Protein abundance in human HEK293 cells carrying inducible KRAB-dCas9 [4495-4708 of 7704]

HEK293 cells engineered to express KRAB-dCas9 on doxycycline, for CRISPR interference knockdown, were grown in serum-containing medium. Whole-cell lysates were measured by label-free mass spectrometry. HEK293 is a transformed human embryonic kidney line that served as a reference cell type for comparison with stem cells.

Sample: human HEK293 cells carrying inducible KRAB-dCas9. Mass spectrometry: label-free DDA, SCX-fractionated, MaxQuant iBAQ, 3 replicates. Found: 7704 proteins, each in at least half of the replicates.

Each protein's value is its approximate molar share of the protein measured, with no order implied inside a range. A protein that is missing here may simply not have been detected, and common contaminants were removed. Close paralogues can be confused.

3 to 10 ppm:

| Gene | Protein |
| --- | --- |
| ACADS | Short-chain specific acyl-CoA dehydrogenase, mitochondrial |
| ACD | Adrenocortical dysplasia protein homolog |
| ADAT3 | Probable inactive tRNA-specific adenosine deaminase-like protein 3 |
| ADGRE5 | Adhesion G protein-coupled receptor E5 |
| AIF1L | Allograft inflammatory factor 1-like |
| ALKBH2 | DNA oxidative demethylase ALKBH2 |
| ANAPC13 | Anaphase-promoting complex subunit 13 |
| ANAPC16 | Anaphase-promoting complex subunit 16 |
| ANK3 | Ankyrin-3 |
| ANKRD35 | Ankyrin repeat domain-containing protein 35 |
| ANKRD52 | Serine/threonine-protein phosphatase 6 regulatory ankyrin repeat subunit C |
| ANKS1A | Ankyrin repeat and SAM domain-containing protein 1A |
| ANO10 | Anoctamin-10 |
| ARFGAP3 | ADP-ribosylation factor GTPase-activating protein 3 |
| ARFGEF1 | Brefeldin A-inhibited guanine nucleotide-exchange protein 1 |
| ARHGEF10 | Rho guanine nucleotide exchange factor 10 |
| ARHGEF18 | Rho guanine nucleotide exchange factor 18 |
| ARMC8 | Armadillo repeat-containing protein 8 |
| AS3MT | Arsenite methyltransferase |
| AVL9 | Late secretory pathway protein AVL9 homolog |
| BCL10 | B-cell lymphoma/leukemia 10 |
| BCL2L11 | Bcl-2-like protein 11 |
| BOD1L1 | Biorientation of chromosomes in cell division protein 1-like 1 |
| C1orf198 | Uncharacterized protein C1orf198 |
| C1orf21 | Uncharacterized protein C1orf21 |
| C1orf50 | Uncharacterized protein C1orf50 |
| CASP9 | Caspase-9 |
| CAV1 | Caveolin-1 |
| CBR4 | 3-oxoacyl-[acyl-carrier-protein] reductase |
| CD200 | OX-2 membrane glycoprotein |
| CDC42EP4 | Cdc42 effector protein 4 |
| CDK5RAP1 | Mitochondrial tRNA methylthiotransferase CDK5RAP1 |
| CDKAL1 | Threonylcarbamoyladenosine tRNA methylthiotransferase |
| CELF2 | CUGBP Elav-like family member 2 |
| CENPF | Centromere protein F |
| CEP55 | Centrosomal protein of 55 kDa |
| CEP85 | Centrosomal protein of 85 kDa |
| CIZ1 | Cip1-interacting zinc finger protein |
| CLIP1 | CAP-Gly domain-containing linker protein 1 |
| CLN5 | Bis(monoacylglycero)phosphate synthase CLN5 |
| CLN6 | Ceroid-lipofuscinosis neuronal protein 6 |
| CNN2 | Calponin-2 |
| COMMD3 | COMM domain-containing protein 3 |
| COMMD8 | COMM domain-containing protein 8 |
| COX15 | Heme A synthase COX15 |
| CPNE8 | Copine-8 |
| CREG1 | Protein CREG1 |
| CRYZL1 | Quinone oxidoreductase-like protein 1 |
| DCP2 | m7GpppN-mRNA hydrolase |
| DDAH2 | Putative hydrolase DDAH2 |
| DMAC2 | Distal membrane-arm assembly complex protein 2 |
| DNAJB4 | DnaJ homolog subfamily B member 4 |
| DTL | Denticleless protein homolog |
| DUSP14 | Dual specificity protein phosphatase 14 |
| EDEM3 | ER degradation-enhancing alpha-mannosidase-like protein 3 |
| EEF1AKMT1 | EEF1A lysine methyltransferase 1 |
| EEF1AKMT2 | EEF1A lysine methyltransferase 2 |
| EHMT1 | Histone-lysine N-methyltransferase EHMT1 |
| EIF2AK1 | Eukaryotic translation initiation factor 2-alpha kinase 1 |
| ERCC1 | DNA excision repair protein ERCC-1 |
| FBXO28 | F-box only protein 28 |
| FHIP2A | FHF complex subunit HOOK interacting protein 2A |
| FN3KRP | Ketosamine-3-kinase |
| FNBP4 | Formin-binding protein 4 |
| FOXRED1 | FAD-dependent oxidoreductase domain-containing protein 1 |
| GET1 | Guided entry of tail-anchored proteins factor 1 |
| GFER | FAD-linked sulfhydryl oxidase ALR |
| GGA1 | ADP-ribosylation factor-binding protein GGA1 |
| GLE1 | mRNA export factor GLE1 |
| GLRX2 | Glutaredoxin-2, mitochondrial |
| GM2A | Ganglioside GM2 activator |
| GMEB1 | Glucocorticoid modulatory element-binding protein 1 |
| GPSM2 | G-protein-signaling modulator 2 |
| GTF2H1 | General transcription factor IIH subunit 1 |
| HEATR6 | HEAT repeat-containing protein 6 |
| HELZ | Probable helicase with zinc finger domain |
| HERC2 | E3 ubiquitin-protein ligase HERC2 |
| HERC4 | Probable E3 ubiquitin-protein ligase HERC4 |
| HIRA | Protein HIRA |
| HMMR | Hyaluronan mediated motility receptor |
| HSD17B7 | 3-keto-steroid reductase/17-beta-hydroxysteroid dehydrogenase 7 |
| HTATIP2 | Protein HTATIP2 |
| IKBKB | Inhibitor of nuclear factor kappa-B kinase subunit beta |
| ING1 | Inhibitor of growth protein 1 |
| INO80C | INO80 complex subunit C |
| INPPL1 | Phosphatidylinositol 3,4,5-trisphosphate 5-phosphatase 2 |
| INTS1 | Integrator complex subunit 1 |
| IPO13 | Importin-13 |
| IQGAP2 | Ras GTPase-activating-like protein IQGAP2 |
| IRAK1 | Interleukin-1 receptor-associated kinase 1 |
| ITFG2 | KICSTOR complex protein ITFG2 |
| KCTD15 | BTB/POZ domain-containing protein KCTD15 |
| KIF20A | Kinesin-like protein KIF20A |
| MAP2K6 | Dual specificity mitogen-activated protein kinase kinase 6 |
| MAP2K7 | Dual specificity mitogen-activated protein kinase kinase 7 |
| MAPK9 | Mitogen-activated protein kinase 9 |
| MAPKAP1 | Target of rapamycin complex 2 subunit MAPKAP1 |
| MASTL | Serine/threonine-protein kinase greatwall |
| MBD2 | Methyl-CpG-binding domain protein 2 |
| MECP2 | Methyl-CpG-binding protein 2 |
| MED16 | Mediator of RNA polymerase II transcription subunit 16 |
| MED22 | Mediator of RNA polymerase II transcription subunit 22 |
| MED31 | Mediator of RNA polymerase II transcription subunit 31 |
| MGAT2 | Alpha-1,6-mannosyl-glycoprotein 2-beta-N-acetylglucosaminyltransferase |
| MIA2 | Melanoma inhibitory activity protein 2 |
| MNAT1 | CDK-activating kinase assembly factor MAT1 |
| MOCS3 | Adenylyltransferase and sulfurtransferase MOCS3 |
| MPLKIP | M-phase-specific PLK1-interacting protein |
| MSANTD2 | Myb/SANT-like DNA-binding domain-containing protein 2 |
| MTG2 | Mitochondrial ribosome-associated GTPase 2 |
| MTIF3 | Translation initiation factor IF-3, mitochondrial |
| MTMR1 | Phosphatidylinositol-3-phosphate phosphatase MTMR1 |
| MTMR2 | Phosphatidylinositol-3,5-bisphosphate 3-phosphatase MTMR2 |
| MTRES1 | Mitochondrial transcription rescue factor 1 |
| MYADM | Myeloid-associated differentiation marker |
| NCAPH2 | Condensin-2 complex subunit H2 |
| NCK2 | Cytoplasmic protein NCK2 |
| NEDD1 | Protein NEDD1 |
| NEK3 | Serine/threonine-protein kinase Nek3 |
| NEU1 | Sialidase-1 |
| NFKB1 | Nuclear factor NF-kappa-B p105 subunit |
| NGLY1 | Peptide-N(4)-(N-acetyl-beta-glucosaminyl)asparagine amidase |
| NHSL3 | NHS-like protein 3 |
| NT5DC3 | 5'-nucleotidase domain-containing protein 3 |
| OCLN | Occludin |
| OSBPL2 | Oxysterol-binding protein-related protein 2 |
| OSTM1 | Osteopetrosis-associated transmembrane protein 1 |
| OXLD1 | Oxidoreductase-like domain-containing protein 1 |
| P3H3 | Prolyl 3-hydroxylase 3 |
| PALLD | Palladin |
| PARD3 | Partitioning defective 3 homolog |
| PARL | Presenilin-associated rhomboid-like protein, mitochondrial |
| PAXIP1 | PAX-interacting protein 1 |
| PBX2 | Pre-B-cell leukemia transcription factor 2 |
| PCGF2 | Polycomb group RING finger protein 2 |
| PCGF3 | Polycomb group RING finger protein 3 |
| PDK3 | [Pyruvate dehydrogenase (acetyl-transferring)] kinase isozyme 3, mitochondrial |
| PDPR | Pyruvate dehydrogenase phosphatase regulatory subunit, mitochondrial |
| PHF2 | Lysine-specific demethylase PHF2 |
| PHF23 | PHD finger protein 23 |
| PKN1 | Serine/threonine-protein kinase N1 |
| PLGRKT | Plasminogen receptor (KT) |
| PMS1 | PMS1 protein homolog 1 |
| PODXL2 | Podocalyxin-like protein 2 |
| POFUT2 | GDP-fucose protein O-fucosyltransferase 2 |
| POLR3H | DNA-directed RNA polymerase III subunit RPC8 |
| POM121 | Nuclear envelope pore membrane protein POM 121 |
| PPOX | Protoporphyrinogen oxidase |
| PPP3CB | Serine/threonine-protein phosphatase 2B catalytic subunit beta isoform |
| PPP4R1 | Serine/threonine-protein phosphatase 4 regulatory subunit 1 |
| PPP6R2 | Serine/threonine-protein phosphatase 6 regulatory subunit 2 |
| PPT2 | Lysosomal thioesterase PPT2 |
| PTP4A1 | Protein tyrosine phosphatase type IVA 1 |
| RAD18 | E3 ubiquitin-protein ligase RAD18 |
| RALBP1 | RalA-binding protein 1 |
| RBBP6 | E3 ubiquitin-protein ligase RBBP6 |
| RBPMS | RNA-binding protein with multiple splicing |
| REEP4 | Receptor expression-enhancing protein 4 |
| REPIN1 | DNA-binding protein REPIN1 |
| RFT1 | Man(5)GlcNAc(2)-PP-dolichol translocation protein RFT1 |
| RFX1 | MHC class II regulatory factor RFX1 |
| RIOX1 | Ribosomal oxygenase 1 |
| RNF13 | E3 ubiquitin-protein ligase RNF13 |
| RPAIN | RPA-interacting protein |
| RPTOR | Regulatory-associated protein of mTOR |
| RSF1 | Remodeling and spacing factor 1 |
| SAP130 | Histone deacetylase complex subunit SAP130 |
| SEC11C | Signal peptidase complex catalytic subunit SEC11C |
| SEC24D | Protein transport protein Sec24D |
| SELENOS | Selenoprotein S |
| SFT2D3 | Vesicle transport protein SFT2C |
| SKA1 | SKA complex subunit 1 |
| SLC25A32 | Solute carrier family 25 member 32 |
| SLC33A1 | Acetyl-coenzyme A transporter 1 |
| SMG9 | Nonsense-mediated mRNA decay factor SMG9 |
| SNUPN | Snurportin-1 |
| SPATS2L | SPATS2-like protein |
| SRC | Proto-oncogene tyrosine-protein kinase Src |
| SRFBP1 | Serum response factor-binding protein 1 |
| SRSF8 | Serine/arginine-rich splicing factor 8 |
| SS18 | Protein SSXT |
| SSH3 | Protein phosphatase Slingshot homolog 3 |
| STARD7 | StAR-related lipid transfer protein 7, mitochondrial |
| SULT1A1/SULT1A2 | Sulfotransferase 1A1 |
| TAF12 | Transcription initiation factor TFIID subunit 12 |
| TAF2 | Transcription initiation factor TFIID subunit 2 |
| TANGO6 | Transport and Golgi organization protein 6 homolog |
| TCEAL8 | Transcription elongation factor A protein-like 8 |
| TLCD1 | TLC domain-containing protein 1 |
| TMEM102 | Transmembrane protein 102 |
| TMEM141 | Transmembrane protein 141 |
| TNFAIP8 | Tumor necrosis factor alpha-induced protein 8 |
| TNKS1BP1 | 182 kDa tankyrase-1-binding protein |
| TRAF6 | TNF receptor-associated factor 6 |
| TRAPPC12 | Trafficking protein particle complex subunit 12 |
| TRAPPC13 | Trafficking protein particle complex subunit 13 |
| TRMT13 | tRNA:m(4)X modification enzyme TRM13 homolog |
| TSR2 | Pre-rRNA-processing protein TSR2 homolog |
| TSSC4 | U5 small nuclear ribonucleoprotein TSSC4 |
| TYW3 | tRNA wybutosine-synthesizing protein 3 homolog |
| UPF2 | Regulator of nonsense transcripts 2 |
| USP33 | Ubiquitin carboxyl-terminal hydrolase 33 |
| USP4 | Ubiquitin carboxyl-terminal hydrolase 4 |
| VPS37B | Vacuolar protein sorting-associated protein 37B |
| WAC | WW domain-containing adapter protein with coiled-coil |
| WASHC3 | WASH complex subunit 3 |
| WRAP73 | WD repeat-containing protein WRAP73 |
| WRN | Bifunctional 3'-5' exonuclease/ATP-dependent helicase WRN |
| ZCRB1 | Zinc finger CCHC-type and RNA-binding motif-containing protein 1 |
| ZFPL1 | Zinc finger protein-like 1 |
| ZKSCAN1 | Zinc finger protein with KRAB and SCAN domains 1 |
| ZNF22 | Zinc finger protein 22 |
| ZNF460 | Zinc finger protein 460 |
| ZNF691 | Zinc finger protein 691 |